Formononetin

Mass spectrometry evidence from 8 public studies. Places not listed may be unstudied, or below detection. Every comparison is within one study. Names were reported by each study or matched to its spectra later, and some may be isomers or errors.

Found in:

- cecal contents (Mus musculus)  3 studies
- blood serum (Mus musculus)  2 studies
- cecal contents (Mus musculus with Clostridioides difficile)  1 study
- feces (Mus musculus)  1 study
- cecum (Mus musculus with Escherichia coli)  1 study
- cecum (Mus musculus)  1 study
- cecal contents (Mus musculus with Eggerthella lenta)  1 study
- large intestine contents (Mus musculus)  1 study
- large intestine contents (Mus musculus with Eggerthella lenta)  1 study
- small intestine contents (Mus musculus)  1 study
- small intestine contents (Mus musculus with Eggerthella lenta)  1 study
- stomach contents (Mus musculus)  1 study
- proximal small intestine contents (Mus musculus)  1 study
- mid small intestine contents (Mus musculus)  1 study
- distal small intestine contents (Mus musculus)  1 study
- colon contents (Mus musculus)  1 study
- leaf (Oryza sativa)  1 study

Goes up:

- amoxicillin vs vehicle — luminal contents of the cecum of C57BL/6 mice — 5.1× (n=6)

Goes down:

- high-fat diet vs normal diet — serum of 6-week-old female CB-17 SCID mice — quantified only in Normal diet (n=5)